Title: Mbs – Myosin binding subunit, isoform O in Drosophila melanogaster

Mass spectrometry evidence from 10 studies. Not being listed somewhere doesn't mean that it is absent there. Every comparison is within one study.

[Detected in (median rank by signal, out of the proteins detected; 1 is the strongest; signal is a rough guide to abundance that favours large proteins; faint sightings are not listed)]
head: rank 2500 of 5300 (3 studies, 2400 to 2900)
testis: rank 2700 of 5700 (1 study)
S2R+ cells: rank 2400 of 4200 (1 study)
larva: rank 2800 of 5100 (2 studies, 2700 to 2900)
prepupa: rank 3900 of 6900 (1 study)

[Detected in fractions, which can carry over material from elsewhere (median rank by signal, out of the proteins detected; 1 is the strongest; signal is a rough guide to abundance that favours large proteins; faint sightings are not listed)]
Kc167 cells, nucleus: rank 960 of 3600 (1 study)

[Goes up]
P. entomophila infection (16 h) vs uninfected [dissected guts of adult female Drosophila melanogaster]: 1.7-fold (n=5)
salm knockdown vs wild type [indirect flight muscles of adult Drosophila melanogaster]: 2.9-fold (n=2)

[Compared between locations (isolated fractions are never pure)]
jump muscle vs flight muscle [Drosophila melanogaster]: 2.7-fold higher (n=2)